colt (Congested-like trachea protein) in Drosophila melanogaster

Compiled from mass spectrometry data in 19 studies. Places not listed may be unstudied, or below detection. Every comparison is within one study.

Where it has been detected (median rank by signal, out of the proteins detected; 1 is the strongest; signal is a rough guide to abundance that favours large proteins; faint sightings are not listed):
- head | no. 470 of 4600 (4 studies, 360 to 950)
- whole body | no. 440 of 3100 (3 studies, 370 to 1800)
- flight muscle | no. 590 of 2200 (1 study)
- prepupa | no. 1100 of 6900 (1 study)
- larva | no. 1000 of 5100 (2 studies, 940 to 1000)
- female reproductive tract | no. 640 of 1700 (1 study)
- male accessory gland | no. 610 of 1500 (1 study)
- midgut | no. 760 of 1400 (3 studies, 520 to 900)
- testis | no. 2100 of 5700 (1 study)
- S2R+ cells | no. 2600 of 4200 (1 study)

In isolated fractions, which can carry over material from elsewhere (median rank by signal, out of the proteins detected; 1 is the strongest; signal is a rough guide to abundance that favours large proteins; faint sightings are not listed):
- Kc167 cells, nucleus | no. 310 of 3600 (1 study)
- S2 cells, lipid droplets | no. 640 of 4100 (1 study)
- L2-4 cells, final pellet | no. 990 of 3300 (1 study)

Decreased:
- 0 h RPF vs -4 h RPF — midguts of w1118 Drosophila melanogaster animals — 1.5x (n=4)

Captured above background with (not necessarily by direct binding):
- Golgi Mgat2-TurboID vs cytosolic V5-TurboID labeling — NeutrAvidin pull-downs of biotinylated proteins from fat body of Drosophila melanogaster larvae 6 h after wing imaginal disc ablation — 2.2x (n=3)
- ER BirA*G3-ER vs cytosolic V5-TurboID labeling — NeutrAvidin pull-downs of biotinylated proteins from fat body of Drosophila melanogaster larvae 6 h after wing imaginal disc ablation — 2.1x (n=3)
- ER BirA*G3-ER vs cytosolic V5-TurboID labeling — NeutrAvidin pull-downs of biotinylated proteins from fat body of Drosophila melanogaster larvae 0 h after wing imaginal disc ablation — 2.6x (n=3)